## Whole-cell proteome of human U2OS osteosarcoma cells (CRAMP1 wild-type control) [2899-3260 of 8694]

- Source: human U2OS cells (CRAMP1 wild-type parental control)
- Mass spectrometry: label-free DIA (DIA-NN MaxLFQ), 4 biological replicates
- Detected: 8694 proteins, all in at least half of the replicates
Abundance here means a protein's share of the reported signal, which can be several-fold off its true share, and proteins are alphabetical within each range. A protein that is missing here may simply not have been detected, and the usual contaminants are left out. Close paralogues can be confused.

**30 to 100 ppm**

| gene | accession | protein name |
| --- | --- | --- |
| ABAT | P80404 | 4-aminobutyrate aminotransferase, mitochondrial |
| ABHD12 | Q8N2K0 | Lysophosphatidylserine lipase ABHD12 |
| ABHD16A | O95870 | Phosphatidylserine lipase ABHD16A |
| ACADS | P16219 | Short-chain specific acyl-CoA dehydrogenase, mitochondrial |
| ACIN1 | Q9UKV3 | Apoptotic chromatin condensation inducer in the nucleus |
| ADAM10 | O14672 | Disintegrin and metalloproteinase domain-containing protein 10 |
| ADNP | Q9H2P0 | Activity-dependent neuroprotector homeobox protein |
| ADO | Q96SZ5 | 2-aminoethanethiol dioxygenase |
| ADRM1 | Q16186 | Proteasomal ubiquitin receptor ADRM1 |
| ALAD | P13716 | Delta-aminolevulinic acid dehydratase |
| ALDH3B1 | P43353 | Aldehyde dehydrogenase family 3 member B1 |
| ALDH4A1 | P30038 | Delta-1-pyrroline-5-carboxylate dehydrogenase, mitochondrial |
| ALG10 | Q5BKT4 | Dol-P-Glc:Glc(2)Man(9)GlcNAc(2)-PP-Dol alpha-1,2-glucosyltransferase |
| AMDHD2 | Q9Y303 | N-acetylglucosamine-6-phosphate deacetylase |
| ANAPC16 | Q96DE5 | Anaphase-promoting complex subunit 16 |
| ANKRD17 | O75179 | Ankyrin repeat domain-containing protein 17 |
| AP1S2 | P56377 | AP-1 complex subunit sigma-2 |
| APBB1 | O00213 | Amyloid beta precursor protein binding family B member 1 |
| APBB2 | Q92870 | Amyloid beta precursor protein binding family B member 2 |
| ARFGEF2 | Q9Y6D5 | Brefeldin A-inhibited guanine nucleotide-exchange protein 2 |
| ARG2 | P78540 | Arginase-2, mitochondrial |
| ARHGAP32 | A7KAX9 | Rho GTPase-activating protein 32 |
| ARK2N | Q96B23 | Protein ARK2N |
| ARPP19 | P56211 | cAMP-regulated phosphoprotein 19 |
| ARRB1 | P49407 | Beta-arrestin-1 |
| ARRB2 | P32121 | Beta-arrestin-2 |
| ASL | P04424 | Argininosuccinate lyase |
| ATL2 | Q8NHH9 | Atlastin-2 |
| ATM | Q13315 | Serine-protein kinase ATM |
| ATXN2 | Q99700 | Ataxin-2 |
| AXL | P30530 | Tyrosine-protein kinase receptor UFO |
| BACC1 | Q8IXM2 | BPTF-associated chromatin complex component 1 |
| BCAS3 | Q9H6U6 | BCAS3 microtubule associated cell migration factor |
| BCAT2 | O15382 | Branched-chain-amino-acid aminotransferase, mitochondrial |
| BCKDHA | P12694 | 2-oxoisovalerate dehydrogenase subunit alpha, mitochondrial |
| BET1 | O15155 | BET1 homolog |
| BNIP1 | Q12981 | Vesicle transport protein SEC20 |
| BPNT2 | Q9NX62 | Golgi-resident adenosine 3',5'-bisphosphate 3'-phosphatase |
| C1orf50 | Q9BV19 | Uncharacterized protein C1orf50 |
| C5orf22 | Q49AR2 | UPF0489 protein C5orf22 |
| C9orf78 | Q9NZ63 | Splicing factor C9orf78 |
| CADM1 | Q9BY67 | Cell adhesion molecule 1 |
| CARMIL1 | Q5VZK9 | F-actin-uncapping protein LRRC16A |
| CASTOR2 | A6NHX0 | Cytosolic arginine sensor for mTORC1 subunit 2 |
| CAV1 | Q03135 | Caveolin-1 |
| CCZ1B/CCZ1 | P86790 | Vacuolar fusion protein CCZ1 homolog B |
| CDC27 | P30260 | Cell division cycle protein 27 homolog |
| CDK5 | Q00535 | Cyclin-dependent kinase 5 |
| CDK9 | P50750 | Cyclin-dependent kinase 9 |
| CDKAL1 | Q5VV42 | Threonylcarbamoyladenosine tRNA methylthiotransferase |
| CENPM | Q9NSP4 | Centromere protein M |
| CEP43 | O95684 | Centrosomal protein 43 |
| CHERP | Q8IWX8 | Calcium homeostasis endoplasmic reticulum protein |
| CHMP4B | Q9H444 | Charged multivesicular body protein 4b |
| CHTF18 | Q8WVB6 | Chromosome transmission fidelity protein 18 homolog |
| CHTF8 | P0CG13 | Chromosome transmission fidelity protein 8 homolog |
| CHUK | O15111 | Inhibitor of nuclear factor kappa-B kinase subunit alpha |
| CKS2 | P33552 | Cyclin-dependent kinases regulatory subunit 2 |
| CLP1 | Q92989 | Polyribonucleotide 5'-hydroxyl-kinase Clp1 |
| CLPTM1L | Q96KA5 | Lipid scramblase CLPTM1L |
| CNOT6 | Q9ULM6 | CCR4-NOT transcription complex subunit 6 |
| CNOT9 | Q92600 | CCR4-NOT transcription complex subunit 9 |
| CNPY4 | Q8N129 | Protein canopy homolog 4 |
| COMMD6 | Q7Z4G1 | COMM domain-containing protein 6 |
| CPNE2 | Q96FN4 | Copine-2 |
| CRNKL1 | Q9BZJ0 | Crooked neck-like protein 1 |
| CRYZL1 | O95825 | Quinone oxidoreductase-like protein 1 |
| CTTNBP2NL | Q9P2B4 | CTTNBP2 N-terminal-like protein |
| CTU1 | Q7Z7A3 | Cytoplasmic tRNA 2-thiolation protein 1 |
| CXorf38 | Q8TB03 | Uncharacterized protein CXorf38 |
| CYB5R1 | Q9UHQ9 | NADH-cytochrome b5 reductase 1 |
| DAGLB | Q8NCG7 | Diacylglycerol lipase-beta |
| DCAF6 | Q58WW2 | DDB1- and CUL4-associated factor 6 |
| DCAF8L2 | P0C7V8 | DDB1- and CUL4-associated factor 8-like protein 2 |
| DCBLD1 | Q8N8Z6 | Discoidin, CUB and LCCL domain-containing protein 1 |
| DDX24 | Q9GZR7 | ATP-dependent RNA helicase DDX24 |
| DDX41 | Q9UJV9 | Probable ATP-dependent RNA helicase DDX41 |
| DDX54 | Q8TDD1 | ATP-dependent RNA helicase DDX54 |
| DENND10 | Q8TCE6 | DENN domain-containing protein 10 |
| DHRS7B | Q6IAN0 | Dehydrogenase/reductase SDR family member 7B |
| DHX36 | Q9H2U1 | ATP-dependent DNA/RNA helicase DHX36 |
| DHX38 | Q92620 | Pre-mRNA-splicing factor ATP-dependent RNA helicase PRP16 |
| DIS3 | Q9Y2L1 | Exosome complex exonuclease RRP44 |
| DMAC1 | Q96GE9 | Distal membrane-arm assembly complex protein 1 |
| DNAJC2 | Q99543 | DnaJ homolog subfamily C member 2 |
| DOCK10 | Q96BY6 | Dedicator of cytokinesis protein 10 |
| DPYSL4 | O14531 | Dihydropyrimidinase-related protein 4 |
| DRAP1 | Q14919 | Dr1-associated corepressor |
| EARS2 | Q5JPH6 | Nondiscriminating glutamyl-tRNA synthetase EARS2, mitochondrial |
| ECE1 | P42892 | Endothelin-converting enzyme 1 |
| EHMT1 | Q9H9B1 | Histone-lysine N-methyltransferase EHMT1 |
| EIF1AD | Q8N9N8 | Probable RNA-binding protein EIF1AD |
| EIF1AY/EIF1AX | O14602 | Eukaryotic translation initiation factor 1A, Y-chromosomal |
| EIPR1 | Q53HC9 | EARP and GARP complex-interacting protein 1 |
| ELP2 | Q6IA86 | Elongator complex protein 2 |
| EMC2 | Q15006 | ER membrane protein complex subunit 2 |
| EPB41 | P11171 | Protein 4.1 |
| ERCC2 | P18074 | General transcription and DNA repair factor IIH helicase subunit XPD |
| ERH | P84090 | Enhancer of rudimentary homolog |
| ERI3 | O43414 | ERI1 exoribonuclease 3 |
| EXOC8 | Q8IYI6 | Exocyst complex component 8 |
| FANCD2 | Q9BXW9 | Fanconi anemia group D2 protein |
| FASTKD2 | Q9NYY8 | FAST kinase domain-containing protein 2, mitochondrial |
| FBXO3 | Q9UK99 | F-box only protein 3 |
| FBXO7 | Q9Y3I1 | F-box only protein 7 |
| FMNL1 | O95466 | Formin-like protein 1 |
| FNTB | P49356 | Protein farnesyltransferase subunit beta |
| FPGS | Q05932 | Folylpolyglutamate synthase, mitochondrial |
| FXR2 | P51116 | RNA-binding protein FXR2 |
| GALNS | P34059 | N-acetylgalactosamine-6-sulfatase |
| GATAD2A | Q86YP4 | Transcriptional repressor p66-alpha |
| GBE1 | Q04446 | 1,4-alpha-glucan-branching enzyme |
| GDAP2 | Q9NXN4 | Ganglioside-induced differentiation-associated protein 2 |
| GLA | P06280 | Alpha-galactosidase A |
| GLRX5 | Q86SX6 | Glutaredoxin-related protein 5, mitochondrial |
| GNAO1 | P09471 | Guanine nucleotide-binding protein G(o) subunit alpha |
| GNPAT | O15228 | Dihydroxyacetone phosphate acyltransferase |
| GOLGA2 | Q08379 | Golgin subfamily A member 2 |
| GPATCH11 | Q8N954 | G patch domain-containing protein 11 |
| GRK2 | P25098 | Beta-adrenergic receptor kinase 1 |
| GRN | P28799 | Progranulin |
| GSDME | O60443 | Gasdermin-E |
| GSTM4 | Q03013 | Glutathione S-transferase Mu 4 |
| GSTT1 | P30711 | Glutathione S-transferase theta-1 |
| GTF3C1 | Q12789 | General transcription factor 3C polypeptide 1 |
| GTPBP10 | A4D1E9 | GTP-binding protein 10 |
| H2BC13 | Q99880 | Histone H2B type 1-L |
| HACD2 | Q6Y1H2 | Very-long-chain (3R)-3-hydroxyacyl-CoA dehydratase 2 |
| HAX1 | O00165 | HCLS1-associated protein X-1 |
| HDHD2 | Q9H0R4 | Haloacid dehalogenase-like hydrolase domain-containing protein 2 |
| HEXB | P07686 | Beta-hexosaminidase subunit beta |
| HIGD1A | Q9Y241 | HIG1 domain family member 1A, mitochondrial |
| HIP1 | O00291 | Huntingtin-interacting protein 1 |
| HIP1R | O75146 | Huntingtin-interacting protein 1-related protein |
| HLTF | Q14527 | Helicase-like transcription factor |
| HMMR | O75330 | Hyaluronan mediated motility receptor |
| HSD17B8 | Q92506 | (3R)-3-hydroxyacyl-CoA dehydrogenase |
| HTATSF1 | O43719 | 17S U2 SnRNP complex component HTATSF1 |
| IAH1 | Q2TAA2 | Isoamyl acetate-hydrolyzing esterase 1 homolog |
| IKBKG | Q9Y6K9 | NF-kappa-B essential modulator |
| IMPDH1 | P20839 | Inosine-5'-monophosphate dehydrogenase 1 |
| INTS1 | Q8N201 | Integrator complex subunit 1 |
| INTS9 | Q9NV88 | Integrator complex subunit 9 |
| IPO11 | Q9UI26 | Importin-11 |
| IRF2BP2 | Q7Z5L9 | Interferon regulatory factor 2-binding protein 2 |
| ITPA | Q9BY32 | Inosine triphosphate pyrophosphatase |
| IWS1 | Q96ST2 | Protein IWS1 homolog |
| KCTD14 | Q9BQ13 | BTB/POZ domain-containing protein KCTD14 |
| KDM2A | Q9Y2K7 | Lysine-specific demethylase 2A |
| KDSR | Q06136 | 3-ketodihydrosphingosine reductase |
| KIF20B | Q96Q89 | Kinesin-like protein KIF20B |
| KIF22 | Q14807 | Kinesin-like protein KIF22 |
| KLC1 | Q07866 | Kinesin light chain 1 |
| KLHL18 | O94889 | Kelch-like protein 18 |
| L1CAM | P32004 | Neural cell adhesion molecule L1 |
| LAMTOR3 | Q9UHA4 | Ragulator complex protein LAMTOR3 |
| LARP4 | Q71RC2 | La-related protein 4 |
| LARS2 | Q15031 | Leucine--tRNA ligase, mitochondrial |
| LIN54 | Q6MZP7 | Protein lin-54 homolog |
| LIN7C | Q9NUP9 | Protein lin-7 homolog C |
| LMAN2L | Q9H0V9 | VIP36-like protein |
| LRSAM1 | Q6UWE0 | E3 ubiquitin-protein ligase LRSAM1 |
| LRWD1 | Q9UFC0 | Leucine-rich repeat and WD repeat-containing protein 1 |
| LUZP1 | Q86V48 | Leucine zipper protein 1 |
| MAGT1 | Q9H0U3 | Dolichyl-diphosphooligosaccharide--protein glycosyltransferase subunit MAGT1 |
| MAN2A1 | Q16706 | Alpha-mannosidase 2 |
| MARK2 | Q7KZI7 | Serine/threonine-protein kinase MARK2 |
| MCAT | Q8IVS2 | Malonyl-CoA-acyl carrier protein transacylase, mitochondrial |
| MCRIP1 | C9JLW8 | Mapk-regulated corepressor-interacting protein 1 |
| MEAK7 | Q6P9B6 | MTOR-associated protein MEAK7 |
| MED12 | Q93074 | Mediator of RNA polymerase II transcription subunit 12 |
| MED17 | Q9NVC6 | Mediator of RNA polymerase II transcription subunit 17 |
| MED23 | Q9ULK4 | Mediator of RNA polymerase II transcription subunit 23 |
| MED27 | Q6P2C8 | Mediator of RNA polymerase II transcription subunit 27 |
| METTL15 | A6NJ78 | 12S rRNA N(4)-cytidine methyltransferase METTL15 |
| METTL26 | Q96S19 | Methyltransferase-like 26 |
| MEX3B | Q6ZN04 | RNA-binding protein MEX3B |
| MKI67 | P46013 | Proliferation marker protein Ki-67 |
| MMTAG2 | Q9BU76 | Multiple myeloma tumor-associated protein 2 |
| MRM3 | Q9HC36 | rRNA methyltransferase 3, mitochondrial |
| MRPL14 | Q6P1L8 | Large ribosomal subunit protein uL14m |
| MRPL28 | Q13084 | Large ribosomal subunit protein bL28m |
| MRPL33 | O75394 | Large ribosomal subunit protein bL33m |
| MRPL40 | Q9NQ50 | Large ribosomal subunit protein mL40 |
| MRPL53 | Q96EL3 | Large ribosomal subunit protein mL53 |
| MRPS24 | Q96EL2 | Small ribosomal subunit protein uS3m |
| MRPS6 | P82932 | Small ribosomal subunit protein bS6m |
| MSTO1 | Q9BUK6 | Protein misato homolog 1 |
| MTG1 | Q9BT17 | Mitochondrial ribosome-associated GTPase 1 |
| MTIF2 | P46199 | Translation initiation factor IF-2, mitochondrial |
| MYBBP1A | Q9BQG0 | Myb-binding protein 1A |
| MYO18A | Q92614 | Unconventional myosin-XVIIIa |
| NAB1 | Q13506 | NGFI-A-binding protein 1 |
| NACC1 | Q96RE7 | Nucleus accumbens-associated protein 1 |
| NAT14 | Q8WUY8 | Probable N-acetyltransferase 14 |
| NBN | O60934 | Nibrin |
| NCAPD3 | P42695 | Condensin-2 complex subunit D3 |
| NCAPG2 | Q86XI2 | Condensin-2 complex subunit G2 |
| NCBP2AS2 | Q69YL0 | Protein NCBP2AS2 |
| NCS1 | P62166 | Neuronal calcium sensor 1 |
| NDOR1 | Q9UHB4 | NADPH-dependent diflavin oxidoreductase 1 |
| NDUFA4 | O00483 | Cytochrome c oxidase subunit NDUFA4 |
| NDUFB9 | Q9Y6M9 | NADH dehydrogenase [ubiquinone] 1 beta subcomplex subunit 9 |
| NDUFS6 | O75380 | NADH dehydrogenase [ubiquinone] iron-sulfur protein 6, mitochondrial |
| NDUFV3 | P56181 | NADH dehydrogenase [ubiquinone] flavoprotein 3, mitochondrial |
| NECTIN1 | Q15223 | Nectin-1 |
| NEDD8 | Q15843 | Ubiquitin-like protein NEDD8 |
| NHSL3 | Q9P206 | NHS-like protein 3 |
| NOL10 | Q9BSC4 | Nucleolar protein 10 |
| NOL3 | O60936 | Nucleolar protein 3 |
| NOLC1 | Q14978 | Nucleolar and coiled-body phosphoprotein 1 |
| NQO2 | P16083 | Ribosyldihydronicotinamide dehydrogenase [quinone] |
| NRF1 | Q16656 | Nuclear respiratory factor 1 |
| NRP1 | O14786 | Neuropilin-1 |
| NUDT22 | Q9BRQ3 | Uridine diphosphate glucose pyrophosphatase NUDT22 |
| NUP210 | Q8TEM1 | Nuclear pore membrane glycoprotein 210 |
| OBSL1 | O75147 | Obscurin-like protein 1 |
| ORC5 | O43913 | Origin recognition complex subunit 5 |
| PAPOLA | P51003 | Poly(A) polymerase alpha |
| PARG | Q86W56 | Poly(ADP-ribose) glycohydrolase |
| PARP4 | Q9UKK3 | Protein mono-ADP-ribosyltransferase PARP4 |
| PARP9 | Q8IXQ6 | Protein mono-ADP-ribosyltransferase PARP9 |
| PAXX | Q9BUH6 | Protein PAXX |
| PDCD10 | Q9BUL8 | Programmed cell death protein 10 |
| PDCD2 | Q16342 | Programmed cell death protein 2 |
| PDCL3 | Q9H2J4 | Phosducin-like protein 3 |
| PDGFRB | P09619 | Platelet-derived growth factor receptor beta |
| PDZD8 | Q8NEN9 | PDZ domain-containing protein 8 |
| PEF1 | Q9UBV8 | Peflin |
| PGM2L1 | Q6PCE3 | Glucose 1,6-bisphosphate synthase |
| PHKB | Q93100 | Phosphorylase b kinase regulatory subunit beta |
| PITRM1 | Q5JRX3 | Presequence protease, mitochondrial |
| PKN1 | Q16512 | Serine/threonine-protein kinase N1 |
| PLBD2 | Q8NHP8 | Putative phospholipase B-like 2 |
| PLEKHA5 | Q9HAU0 | Pleckstrin homology domain-containing family A member 5 |
| PLXND1 | Q9Y4D7 | Plexin-D1 |
| PNISR | Q8TF01 | Arginine/serine-rich protein PNISR |
| PNKP | Q96T60 | Bifunctional polynucleotide phosphatase/kinase |
| POLE | Q07864 | DNA polymerase epsilon catalytic subunit A |
| POLE2 | P56282 | DNA polymerase epsilon subunit 2 |
| POLR2A | P24928 | DNA-directed RNA polymerase II subunit RPB1 |
| POMGNT1 | Q8WZA1 | Protein O-linked-mannose beta-1,2-N-acetylglucosaminyltransferase 1 |
| POP4 | O95707 | Ribonuclease P protein subunit p29 |
| PPM1B | O75688 | Protein phosphatase 1B |
| PPP1R2 | P41236 | Protein phosphatase inhibitor 2 |
| PPP4R3A | Q6IN85 | Serine/threonine-protein phosphatase 4 regulatory subunit 3A |
| PPP4R3B | Q5MIZ7 | Serine/threonine-protein phosphatase 4 regulatory subunit 3B |
| PREPL | Q4J6C6 | Prolyl endopeptidase-like |
| PRMT6 | Q96LA8 | Protein arginine N-methyltransferase 6 |
| PRPF38A | Q8NAV1 | Pre-mRNA-splicing factor 38A |
| PRPS1 | P60891 | Ribose-phosphate pyrophosphokinase 1 |
| PUM3 | Q15397 | Pumilio homolog 3 |
| PVR | P15151 | Poliovirus receptor |
| PXMP2 | Q9NR77 | Peroxisomal membrane protein 2 |
| QTRT2 | Q9H974 | Queuine tRNA-ribosyltransferase accessory subunit 2 |
| RAB3GAP2 | Q9H2M9 | Rab3 GTPase-activating protein non-catalytic subunit |
| RAD50 | Q92878 | DNA repair protein RAD50 |
| RASA4 | O43374 | Ras GTPase-activating protein 4 |
| RBBP5 | Q15291 | Retinoblastoma-binding protein 5 |
| RBM26 | Q5T8P6 | RNA-binding protein 26 |
| RELL1 | Q8IUW5 | RELT-like protein 1 |
| RETREG3 | Q86VR2 | Reticulophagy regulator 3 |
| RHOT1 | Q8IXI2 | Mitochondrial Rho GTPase 1 |
| RIPK1 | Q13546 | Receptor-interacting serine/threonine-protein kinase 1 |
| RMDN3 | Q96TC7 | Regulator of microtubule dynamics protein 3 |
| RNASEH2A | O75792 | Ribonuclease H2 subunit A |
| RNF40 | O75150 | E3 ubiquitin-protein ligase BRE1B |
| RP2 | O75695 | Protein XRP2 |
| RPUSD3 | Q6P087 | Mitochondrial mRNA pseudouridine synthase RPUSD3 |
| RRAS2 | P62070 | Ras-related protein R-Ras2 |
| RSRC2 | Q7L4I2 | Arginine/serine-rich coiled-coil protein 2 |
| SAAL1 | Q96ER3 | Protein SAAL1 |
| SAC3D1 | A6NKF1 | SAC3 domain-containing protein 1 |
| SAFB2 | Q14151 | Scaffold attachment factor B2 |
| SBNO1 | A3KN83 | Protein strawberry notch homolog 1 |
| SCYL2 | Q6P3W7 | SCY1-like protein 2 |
| SDCBP | O00560 | Syntenin-1 |
| SDF4 | Q9BRK5 | 45 kDa calcium-binding protein |
| SELENOI | Q9C0D9 | Ethanolaminephosphotransferase 1 |
| SELENOO | Q9BVL4 | Protein adenylyltransferase SelO, mitochondrial |
| SERPINB8 | P50452 | Serpin B8 |
| SETDB1 | Q15047 | Histone-lysine N-methyltransferase SETDB1 |
| SFXN4 | Q6P4A7 | Sideroflexin-4 |
| SH3KBP1 | Q96B97 | SH3 domain-containing kinase-binding protein 1 |
| SHMT1 | P34896 | Serine hydroxymethyltransferase, cytosolic |
| SHOC2 | Q9UQ13 | Leucine-rich repeat protein SHOC-2 |
| SLC25A40 | Q8TBP6 | Mitochondrial glutathione transporter SLC25A40 |
| SLC30A7 | Q8NEW0 | Zinc transporter 7 |
| SLC35F2 | Q8IXU6 | Solute carrier family 35 member F2 |
| SLC5A6 | Q9Y289 | Sodium-dependent multivitamin transporter |
| SMARCAD1 | Q9H4L7 | SWI/SNF-related matrix-associated actin-dependent regulator of chromatin subfamily A containing DEAD/H box 1 |
| SMARCC2 | Q8TAQ2 | SWI/SNF complex subunit SMARCC2 |
| SMARCD2 | Q92925 | SWI/SNF-related matrix-associated actin-dependent regulator of chromatin subfamily D member 2 |
| SMG8 | Q8ND04 | Nonsense-mediated mRNA decay factor SMG8 |
| SMIM12 | Q96EX1 | Small integral membrane protein 12 |
| SMIM20 | Q8N5G0 | Small integral membrane protein 20 |
| SNAP29 | O95721 | Synaptosomal-associated protein 29 |
| SNCG | O76070 | Gamma-synuclein |
| SNX6 | Q9UNH7 | Sorting nexin-6 |
| SON | P18583 | Protein SON |
| SPRYD4 | Q8WW59 | SPRY domain-containing protein 4 |
| SPRYD7 | Q5W111 | SPRY domain-containing protein 7 |
| SPTLC1 | O15269 | Serine palmitoyltransferase 1 |
| SSBP3 | Q9BWW4 | Single-stranded DNA-binding protein 3 |
| STAM | Q92783 | Signal transducing adapter molecule 1 |
| STRN | O43815 | Striatin |
| STX4 | Q12846 | Syntaxin-4 |
| STX8 | Q9UNK0 | Syntaxin-8 |
| SUCLA2 | Q9P2R7 | Succinate--CoA ligase [ADP-forming] subunit beta, mitochondrial |
| SULT1A1 | P50225 | Sulfotransferase 1A1 |
| SUN2 | Q9UH99 | SUN domain-containing protein 2 |
| SYNJ2BP | P57105 | Synaptojanin-2-binding protein |
| TAB1 | Q15750 | TGF-beta-activated kinase 1 and MAP3K7-binding protein 1 |
| TAF6 | P49848 | Transcription initiation factor TFIID subunit 6 |
| TBC1D9B | Q66K14 | TBC1 domain family member 9B |
| TBCC | Q15814 | Tubulin-specific chaperone C |
| TBL2 | Q9Y4P3 | Transducin beta-like protein 2 |
| TELO2 | Q9Y4R8 | Telomere length regulation protein TEL2 homolog |
| TFIP11 | Q9UBB9 | Tuftelin-interacting protein 11 |
| TGFB1 | P01137 | Transforming growth factor beta-1 proprotein |
| THBS1 | P07996 | Thrombospondin-1 |
| TIMM8A | O60220 | Mitochondrial import inner membrane translocase subunit Tim8 A |
| TMED2 | Q15363 | Transmembrane emp24 domain-containing protein 2 |
| TMED5 | Q9Y3A6 | Transmembrane emp24 domain-containing protein 5 |
| TMEM223 | A0PJW6 | Transmembrane protein 223 |
| TNS1 | Q9HBL0 | Tensin-1 |
| TOLLIP | Q9H0E2 | Toll-interacting protein |
| TOP2A | P11388 | DNA topoisomerase 2-alpha |
| TRAF2 | Q12933 | TNF receptor-associated factor 2 |
| TSPAN9 | O75954 | Tetraspanin-9 |
| TTC14 | Q96N46 | Tetratricopeptide repeat protein 14 |
| TTC27 | Q6P3X3 | Tetratricopeptide repeat protein 27 |
| TTC4 | O95801 | Tetratricopeptide repeat protein 4 |
| TTC5 | Q8N0Z6 | Tetratricopeptide repeat protein 5 |
| TUBGCP3 | Q96CW5 | Gamma-tubulin complex component 3 |
| TUSC3 | Q13454 | Dolichyl-diphosphooligosaccharide--protein glycosyltransferase subunit TUSC3 |
| TUT1 | Q9H6E5 | Speckle targeted PIP5K1A-regulated poly(A) polymerase |
| UBE2E1 | P51965 | Ubiquitin-conjugating enzyme E2 E1 |
| UBXN6 | Q9BZV1 | UBX domain-containing protein 6 |
| UGGT2 | Q9NYU1 | UDP-glucose:glycoprotein glucosyltransferase 2 |
| URM1 | Q9BTM9 | Ubiquitin-related modifier 1 |
| USP24 | Q9UPU5 | Ubiquitin carboxyl-terminal hydrolase 24 |
| USP30 | Q70CQ3 | Ubiquitin carboxyl-terminal hydrolase 30 |
| UTP4 | Q969X6 | U3 small nucleolar RNA-associated protein 4 homolog |
| UTRN | P46939 | Utrophin |
| VARS2 | Q5ST30 | Valine--tRNA ligase, mitochondrial |
| VGF | O15240 | Neurosecretory protein VGF |
| VPS18 | Q9P253 | Vacuolar protein sorting-associated protein 18 homolog |
| VPS51 | Q9UID3 | Vacuolar protein sorting-associated protein 51 homolog |
| WASL | O00401 | Actin nucleation-promoting factor WASL |
| WBP2 | Q969T9 | WW domain-binding protein 2 |
| WDR36 | Q8NI36 | WD repeat-containing protein 36 |
| WDR43 | Q15061 | WD repeat-containing protein 43 |
| WDR48 | Q8TAF3 | WD repeat-containing protein 48 |
| WIPF2 | Q8TF74 | WAS/WASL-interacting protein family member 2 |
| WNK1 | Q9H4A3 | Serine/threonine-protein kinase WNK1 |
| YIPF3 | Q9GZM5 | Protein YIPF3 |
| ZC3H14 | Q6PJT7 | Zinc finger CCCH domain-containing protein 14 |
| ZNF24 | P17028 | Zinc finger protein 24 |
| ZNF800 | Q2TB10 | Zinc finger protein 800 |
| ZNG1B | Q8IUF1 | Zinc-regulated GTPase metalloprotein activator 1B |
| ZRANB2 | O95218 | Zinc finger Ran-binding domain-containing protein 2 |